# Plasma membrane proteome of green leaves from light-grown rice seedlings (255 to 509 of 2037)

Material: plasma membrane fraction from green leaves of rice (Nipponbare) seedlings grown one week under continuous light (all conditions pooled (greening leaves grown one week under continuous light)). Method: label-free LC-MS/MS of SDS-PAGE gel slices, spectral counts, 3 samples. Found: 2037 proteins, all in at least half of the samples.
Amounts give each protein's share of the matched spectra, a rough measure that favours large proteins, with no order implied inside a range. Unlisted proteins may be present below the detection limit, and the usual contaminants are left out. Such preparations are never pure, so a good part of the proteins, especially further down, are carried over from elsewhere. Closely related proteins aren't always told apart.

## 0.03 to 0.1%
{"id": "A0A0E0FIE5", "protein": "EF-hand domain-containing protein"}
{"id": "A0A0E0FMR1", "protein": "Calcium permeable stress-gated cation channel 1"}
{"id": "A0A0E0FN63", "protein": "GTP-binding protein"}
{"id": "A0A0E0FNE8", "protein": "LEA_2 domain-containing protein"}
{"id": "A0A0E0FQE3", "protein": "Isocitrate dehydrogenase"}
{"id": "A0A0E0FQY3", "protein": "Peroxiredoxin"}
{"id": "A0A0E0FR75", "protein": "60S ribosomal protein L37a"}
{"id": "A0A0E0FTA5", "protein": "FKS1_dom1 domain-containing protein"}
{"id": "A0A0E0FU50", "protein": "Glutamine synthetase"}
{"id": "A0A0E0FUX9", "protein": "phosphoglycerate mutase (2,3-diphosphoglycerate-independent)"}
{"id": "A0A0E0FZT0", "protein": "HECT domain-containing protein"}
{"id": "A0A0E0G0D5", "protein": "Eukaryotic translation initiation factor 3 subunit C"}
{"id": "A0A0E0G1Q7", "protein": "HP domain-containing protein"}
{"id": "A0A0E0G262", "protein": "Protein kinase domain-containing protein"}
{"id": "A0A0E0G595", "protein": "Bidirectional sugar transporter SWEET"}
{"id": "A0A0E0G7U2", "protein": "Thioredoxin domain-containing protein"}
{"id": "A0A0E0G8V2", "protein": "Major facilitator superfamily (MFS) profile domain-containing protein"}
{"id": "A0A0E0G8Z2", "protein": "Uncharacterized protein"}
{"id": "A0A0E0G9X9", "protein": "PfkB domain-containing protein"}
{"id": "A0A0E0GGD2", "protein": "LysM domain-containing protein"}
{"id": "A0A0E0GGX3", "protein": "Cell division cycle protein 48 homolog"}
{"id": "A0A0E0GL83", "protein": "40S ribosomal protein S7"}
{"id": "A0A0E0GMK1", "protein": "Glutathione peroxidase"}
{"id": "A0A0E0GPB8", "protein": "RAP domain-containing protein"}
{"id": "A0A0E0GVD7", "protein": "non-specific serine/threonine protein kinase"}
{"id": "A0A0E0GVP0", "protein": "Uncharacterized protein"}
{"id": "A0A0E0GW59", "protein": "Receptor-like serine/threonine-protein kinase"}
{"id": "A0A0E0GWC2", "protein": "Protein kinase domain-containing protein"}
{"id": "A0A0E0H002", "protein": "Membrane-anchored ubiquitin-fold protein"}
{"id": "A0A0E0H5W0", "protein": "UDP-N-acetylglucosamine pyrophosphorylase"}
{"id": "A0A0E0H6Y4", "protein": "Glutamine synthetase"}
{"id": "A0A0E0H7Z0", "protein": "Exocyst subunit Exo70 family protein"}
{"id": "A0A0E0H8V8", "protein": "Tetraspanin"}
{"id": "A0A0E0HDJ6", "protein": "MPN domain-containing protein"}
{"id": "A0A0E0HE79", "protein": "Fructose-bisphosphate aldolase"}
{"id": "A0A0E0HGH2", "protein": "Flavodoxin-like domain-containing protein"}
{"id": "A0A0E0HHM0", "protein": "J domain-containing protein"}
{"id": "A0A0E0HJ91", "protein": "V-type proton ATPase subunit C"}
{"id": "A0A0E0HJM2", "protein": "Monocopper oxidase-like protein SKU5"}
{"id": "A0A0E0HLW6", "protein": "Small ribosomal subunit protein uS8c"}
{"id": "A0A0E0I134", "protein": "Uncharacterized protein"}
{"id": "A0A0E0I2F0", "protein": "SEC7 domain-containing protein"}
{"id": "A0A0E0I2P6", "protein": "Importin N-terminal domain-containing protein"}
{"id": "A0A0E0I3L6", "protein": "EF1_GNE domain-containing protein"}
{"id": "A0A0E0I6N3", "protein": "Small ribosomal subunit protein uS15 N-terminal domain-containing protein"}
{"id": "A0A0E0I6V6", "protein": "60S acidic ribosomal protein P0"}
{"id": "A0A0E0I9H5", "protein": "Uncharacterized protein"}
{"id": "A0A0E0IFE9", "protein": "RHOMBOID-like protein"}
{"id": "A0A0E0IGF8", "protein": "Protein kinase domain-containing protein"}
{"id": "A0A0E0IMC3", "protein": "Proteasome subunit beta"}
{"id": "A0A0E0IMW6", "protein": "PLCXc domain-containing protein"}
{"id": "A0A0E0IQ53", "protein": "Ribosomal_S10 domain-containing protein"}
{"id": "A0A0E0ISM7", "protein": "MFS domain-containing protein"}
{"id": "A0A0E0IVN8", "protein": "UDP-arabinopyranose mutase"}
{"id": "A0A0E0IXN2", "protein": "40S ribosomal protein S16"}
{"id": "A0A0E0IYA5", "protein": "Tetraspanin-2"}
{"id": "A0A0E0IYE1", "protein": "Pyruvate kinase"}
{"id": "A0A0E0IZM6", "protein": "Dirigent protein"}
{"id": "A0A0E0J706", "protein": "Late embryogenesis abundant protein LEA-2 subgroup domain-containing protein"}
{"id": "A0A345YV75", "protein": "Ascobate peroxidase"}
{"id": "A0A516UX48", "protein": "Peptidase T1 family"}
{"id": "ADF4", "protein": "Actin-depolymerizing factor 4"}
{"id": "B0FFP0", "protein": "Chloroplast 23 kDa polypeptide of photosystem II"}
{"id": "B7EK19", "protein": "cDNA clone:J023117F24, full insert sequence"}
{"id": "C0J9Y2", "protein": "Fructose-bisphosphate aldolase"}
{"id": "CGT", "protein": "UDP-glycosyltransferase CGT"}
{"id": "CHLH", "protein": "Magnesium-chelatase subunit ChlH, chloroplastic"}
{"id": "CML7", "protein": "Probable calcium-binding protein CML7"}
{"id": "CRT1", "protein": "Calreticulin"}
{"id": "FAAH", "protein": "Fatty acid amide hydrolase"}
{"id": "GLO1", "protein": "Glycolate oxidase 1"}
{"id": "GLYI-11", "protein": "Lactoylglutathione lyase"}
{"id": "H0402C08.9", "protein": "Pyruvate kinase"}
{"id": "HIR1", "protein": "Hypersensitive-induced response protein 1"}
{"id": "LFNR1", "protein": "Ferredoxin--NADP reductase, leaf isozyme 1, chloroplastic"}
{"id": "LFNR2", "protein": "Ferredoxin--NADP reductase, leaf isozyme 2, chloroplastic"}
{"id": "LOC_Os03g05740", "protein": "Os03g0151900 protein"}
{"id": "LOC_Os03g21540", "protein": "Os03g0333200 protein"}
{"id": "LOC_Os03g42750", "protein": "Roothairless 1, putative, expressed"}
{"id": "LOC_Os03g47930", "protein": "Expressed protein"}
{"id": "LOC_Os03g57140", "protein": "Expressed protein"}
{"id": "LOC_Os03g60090", "protein": "Methylenetetrahydrofolate reductase"}
{"id": "LOC_Os03g63400", "protein": "Nascent polypeptide-associated complex subunit beta"}
{"id": "LOC_Os06g02144.1", "protein": "6-phosphogluconate dehydrogenase, decarboxylating"}
{"id": "LOC_Os10g25090", "protein": "Leucine-rich repeat transmembrane protein kinase, putative, expressed"}
{"id": "LOC_Os10g41410", "protein": "Nucleoside diphosphate kinase"}
{"id": "LOC_Os10g41960", "protein": "Eukaryotic translation initiation factor 3 subunit B"}
{"id": "LOC_Os11g01510", "protein": "Os11g0106400 protein"}
{"id": "LOC_Os11g01620", "protein": "Leucine Rich Repeat family protein, expressed"}
{"id": "LOC_Os11g18044", "protein": "Os11g0283500 protein"}
{"id": "LOC_Os11g21990", "protein": "Expressed protein"}
{"id": "LOC_Os11g33120", "protein": "Respiratory burst oxidase protein D, putative, expressed"}
{"id": "LOC_Os12g07110", "protein": "AMP-binding enzyme family protein, expressed"}
{"id": "LOC_Os12g07580", "protein": "Dirigent protein"}
{"id": "LOC_Os12g23180", "protein": "Os12g0420200 protein"}
{"id": "LOC_Os12g36640", "protein": "Fiber protein Fb19, putative, expressed"}
{"id": "LOC_Os12g38110", "protein": "Importin-beta N-terminal domain containing protein, expressed"}
{"id": "LOC_Os12g44310", "protein": "9,10-9',10' carotenoid cleavage dioxygenase 1, putative, expressed"}
{"id": "mdr3", "protein": "MDR-like ABC transporter"}
{"id": "mdr8", "protein": "MDR-like ABC transporter"}
{"id": "NDKR", "protein": "Nucleoside diphosphate kinase 1"}
{"id": "OJ1115_D04.2", "protein": "Putative receptor protein kinase"}
{"id": "OJ1118_D07.26-1", "protein": "Os07g0134000 protein"}
{"id": "OJ1119_A01.23-1", "protein": "Os02g0822600 protein"}
{"id": "OJ1177_E11.8", "protein": "Putative nitrate transporter"}
{"id": "Os01g0195400", "protein": "Os01g0195400 protein"}
{"id": "Os01g0338000", "protein": "Os01g0338000 protein"}
{"id": "Os01g0351300", "protein": "Exocyst complex component"}
{"id": "Os01g0547000", "protein": "Os01g0547000 protein"}
{"id": "Os01g0673600", "protein": "Os01g0673600 protein"}
{"id": "Os01g0681200", "protein": "Os01g0681200 protein"}
{"id": "Os01g0764000", "protein": "Glutathione S-transferase 2"}
{"id": "Os02g0209100", "protein": "Coatomer subunit beta'-2"}
{"id": "Os02g0308800", "protein": "Os02g0308800 protein"}
{"id": "Os02g0521300", "protein": "Os02g0521300 protein"}
{"id": "Os02g0534800", "protein": "40S ribosomal protein S14"}
{"id": "Os02g0699600", "protein": "Os02g0699600 protein"}
{"id": "Os02g0799300", "protein": "Os02g0799300 protein"}
{"id": "Os03g0139100", "protein": "Os03g0139100 protein"}
{"id": "Os03g0200500", "protein": "Os03g0200500 protein"}
{"id": "Os03g0700700", "protein": "Lipoxygenase"}
{"id": "Os03g0711400", "protein": "Coatomer subunit alpha-1"}
{"id": "Os03g0773700", "protein": "Os03g0773700 protein"}
{"id": "Os04g0103200", "protein": "Eukaryotic translation initiation factor 3 subunit M"}
{"id": "Os04g0349500", "protein": "40S ribosomal protein S8"}
{"id": "Os04g0359100", "protein": "OSJNBa0018J19.11 protein"}
{"id": "Os04g0509600", "protein": "Ammonium transporter"}
{"id": "Os05g0155601", "protein": "Importin subunit alpha-1b"}
{"id": "Os05g0157200", "protein": "Os05g0157200 protein"}
{"id": "Os05g0353400", "protein": "Importin beta 1"}
{"id": "Os05g0382900", "protein": "Annexin"}
{"id": "Os06g0111400", "protein": "Os06g0111400 protein"}
{"id": "Os06g0550000", "protein": "Os06g0550000 protein"}
{"id": "Os06g0604200", "protein": "Phospholipase D"}
{"id": "Os06g0608300", "protein": "Os06g0608300 protein"}
{"id": "Os07g0201100", "protein": "Coatomer subunit gamma-2"}
{"id": "Os07g0582400", "protein": "Os07g0582400 protein"}
{"id": "Os07g0628700", "protein": "Os07g0628700 protein"}
{"id": "Os08g0114300", "protein": "Os08g0114300 protein"}
{"id": "Os08g0282400", "protein": "Os08g0282400 protein"}
{"id": "Os08g0435900", "protein": "Chlorophyll a-b binding protein, chloroplastic"}
{"id": "Os08g0439100", "protein": "Os08g0439100 protein"}
{"id": "Os09g0394900", "protein": "Annexin"}
{"id": "Os09g0408600", "protein": "Dihydrolipoamide acetyltransferase component of pyruvate dehydrogenase complex"}
{"id": "Os09g0538800", "protein": "Os09g0538800 protein"}
{"id": "Os09g0553900", "protein": "Os09g0553900 protein"}
{"id": "Os21D7", "protein": "21D7"}
{"id": "OSIGBa0140J09.10", "protein": "OSIGBa0140J09.10 protein"}
{"id": "OSIGBa0142I02-OSIGBa0101B20.14", "protein": "OSIGBa0142I02-OSIGBa0101B20.14 protein"}
{"id": "OsI_00628", "protein": "ABC transporter domain-containing protein"}
{"id": "OsI_00645", "protein": "Uncharacterized protein"}
{"id": "OsI_01816", "protein": "Ribosomal_L23eN domain-containing protein"}
{"id": "OsI_02618", "protein": "V-type proton ATPase subunit"}
{"id": "OsI_02910", "protein": "non-specific serine/threonine protein kinase"}
{"id": "OsI_03315", "protein": "WD_REPEATS_REGION domain-containing protein"}
{"id": "OsI_04778", "protein": "Ribosomal_L18_c domain-containing protein"}
{"id": "OsI_06001", "protein": "TIP120 domain-containing protein"}
{"id": "OsI_08047", "protein": "Lipocln_cytosolic_FA-bd_dom domain-containing protein"}
{"id": "OsI_08905", "protein": "Auxin efflux carrier component"}
{"id": "OsI_08945", "protein": "Uncharacterized protein"}
{"id": "OsI_09094", "protein": "Proteasome subunit beta"}
{"id": "OsI_09307", "protein": "Uncharacterized protein"}
{"id": "OsI_09450", "protein": "Aldo_ket_red domain-containing protein"}
{"id": "OsI_10041", "protein": "MFS domain-containing protein"}
{"id": "OsI_10996", "protein": "NAD(P)-bd_dom domain-containing protein"}
{"id": "OsI_13132", "protein": "Proteasome subunit beta"}
{"id": "OsI_13245", "protein": "Coatomer subunit alpha"}
{"id": "OsI_13267", "protein": "Dynamin-related protein 1C"}
{"id": "OsI_14701", "protein": "Glyco_transf_28 domain-containing protein"}
{"id": "OsI_15480", "protein": "Fatty acyl-CoA reductase"}
{"id": "OsI_16110", "protein": "PPM-type phosphatase domain-containing protein"}
{"id": "OsI_17350", "protein": "Uncharacterized protein"}
{"id": "OsI_17633", "protein": "MDR-like ABC transporter"}
{"id": "OsI_18093", "protein": "Peptidyl-prolyl cis-trans isomerase"}
{"id": "OsI_18108", "protein": "Eukaryotic translation initiation factor 3 subunit F"}
{"id": "OsI_18377", "protein": "Uncharacterized protein"}
{"id": "OsI_18515", "protein": "60S ribosomal protein l18"}
{"id": "OsI_20525", "protein": "Secretory carrier-associated membrane protein"}
{"id": "OsI_22369", "protein": "dynamin GTPase"}
{"id": "OsI_22405", "protein": "Uncharacterized protein"}
{"id": "OsI_24349", "protein": "26S proteasome non-ATPase regulatory subunit 2 homolog"}
{"id": "OsI_24602", "protein": "Dirigent protein"}
{"id": "OsI_24796", "protein": "Protein kinase domain-containing protein"}
{"id": "OsI_25718", "protein": "Uncharacterized protein"}
{"id": "OsI_26532", "protein": "non-specific serine/threonine protein kinase"}
{"id": "OsI_26985", "protein": "non-specific serine/threonine protein kinase"}
{"id": "OsI_27268", "protein": "Xylose isomerase"}
{"id": "OsI_29480", "protein": "Uncharacterized protein"}
{"id": "OsI_29955", "protein": "Cytochrome b561 domain-containing protein"}
{"id": "OsI_30281", "protein": "Photosystem I reaction center subunit II, chloroplastic"}
{"id": "OsI_31573", "protein": "Formate--tetrahydrofolate ligase"}
{"id": "OsI_32912", "protein": "Alanine--tRNA ligase"}
{"id": "OsI_32928", "protein": "V-type proton ATPase subunit a"}
{"id": "OsI_33459", "protein": "FAD-binding PCMH-type domain-containing protein"}
{"id": "OsI_33538", "protein": "40S ribosomal protein S17"}
{"id": "OsI_33988", "protein": "Uncharacterized protein"}
{"id": "OsI_34261", "protein": "Monocopper oxidase-like protein SKU5"}
{"id": "OsI_35258", "protein": "60S ribosomal protein L3"}
{"id": "OsI_35277", "protein": "Fructose-bisphosphate aldolase"}
{"id": "OsI_36813", "protein": "Proteasome subunit alpha type"}
{"id": "OsI_36917", "protein": "TCTP domain-containing protein"}
{"id": "OSJNBa0010I09.4", "protein": "Os03g0778100 protein"}
{"id": "OSJNBa0014O06.3", "protein": "Os03g0206700 protein"}
{"id": "OSJNBb0033N16.4", "protein": "Atypical receptor-like kinase MARK, putative, expressed"}
{"id": "OSJNBb0057I13.2", "protein": "Ankyrin-like protein"}
{"id": "OsJ_01975", "protein": "LrgB-like family protein, expressed"}
{"id": "OsJ_07042", "protein": "LEA_2 domain-containing protein"}
{"id": "OsJ_08153", "protein": "Clu domain-containing protein"}
{"id": "OsJ_10125", "protein": "Filament-like plant protein 4"}
{"id": "OsJ_10249", "protein": "SH3 domain-containing protein"}
{"id": "OsJ_12383", "protein": "TOG domain-containing protein"}
{"id": "OsJ_13042", "protein": "S5 DRBM domain-containing protein"}
{"id": "OsJ_13124", "protein": "40S ribosomal protein S23"}
{"id": "OsJ_15259", "protein": "Protein kinase domain-containing protein"}
{"id": "OsJ_17273", "protein": "60s ribosomal protein"}
{"id": "OsJ_21210", "protein": "Protein kinase domain-containing protein"}
{"id": "OsJ_21756", "protein": "Elongation factor 1-gamma 2"}
{"id": "OsJ_22426", "protein": "T-complex protein 1 subunit eta"}
{"id": "OsJ_24911", "protein": "MO25-like protein At5g47540"}
{"id": "OsJ_28007", "protein": "Uncharacterized protein"}
{"id": "OsJ_28274", "protein": "60S ribosomal export protein NMD3"}
{"id": "OsJ_30230", "protein": "Protein DETOXIFICATION"}
{"id": "OsJ_31499", "protein": "Phospholipid-transporting ATPase"}
{"id": "OsRan1", "protein": "GTP-binding nuclear protein"}
{"id": "OsRPN12", "protein": "26S proteasome regulatory particle non-ATPase subunit12"}
{"id": "P0019D06.17-1", "protein": "Os01g0142800 protein"}
{"id": "P0022F10.15-1", "protein": "Malic enzyme"}
{"id": "P0045D08.119", "protein": "Putative C2 domain-containing protein"}
{"id": "P0401G10.25-1", "protein": "Os01g0960400 protein"}
{"id": "P0406D01.114", "protein": "Exocyst complex component Sec8-like"}
{"id": "P0417D05.52", "protein": "Photosystem II CP47 reaction center protein"}
{"id": "P0450A04.137", "protein": "Putative CRK1 protein(Cdc2-related kinase 1)"}
{"id": "P0580A11.134", "protein": "Os07g0513000 protein"}
{"id": "P0592C06.125", "protein": "Eukaryotic translation initiation factor 3 subunit E"}
{"id": "P0655A07.5-1", "protein": "Peptidyl-prolyl cis-trans isomerase"}
{"id": "P0702E04.24-2", "protein": "Lipid transfer protein-like"}
{"id": "PDIL1-1", "protein": "Protein disulfide isomerase-like 1-1"}
{"id": "PFP-BETA", "protein": "Pyrophosphate--fructose 6-phosphate 1-phosphotransferase subunit beta"}
{"id": "PIOX", "protein": "Alpha-dioxygenase PIOX"}
{"id": "PK2", "protein": "Transmembrane protein kinase"}
{"id": "PLDalpha1", "protein": "Phospholipase D alpha1"}
{"id": "psaB", "protein": "Photosystem I P700 chlorophyll a apoprotein A2"}
{"id": "PSBS1", "protein": "Photosystem II 22 kDa protein 1, chloroplastic"}
{"id": "RAC5", "protein": "Rac-like GTP-binding protein 5"}
{"id": "RCABP89", "protein": "Chlorophyll a-b binding protein, chloroplastic"}
{"id": "RGB1", "protein": "Guanine nucleotide-binding protein subunit beta"}
{"id": "RPS10-2", "protein": "Small ribosomal subunit protein eS10y"}
{"id": "SAM1", "protein": "S-adenosylmethionine synthase 1"}
{"id": "SERK2", "protein": "LRR receptor kinase SERK2"}
{"id": "SUT1", "protein": "Sucrose transport protein SUT1"}
{"id": "SWEET1A", "protein": "Bidirectional sugar transporter SWEET1a"}
{"id": "TIP1-1", "protein": "Probable aquaporin TIP1-1"}
{"id": "TPI", "protein": "Triosephosphate isomerase, cytosolic"}
{"id": "TPP2", "protein": "Tripeptidyl-peptidase 2"}
{"id": "TUBB2", "protein": "Tubulin beta-2 chain"}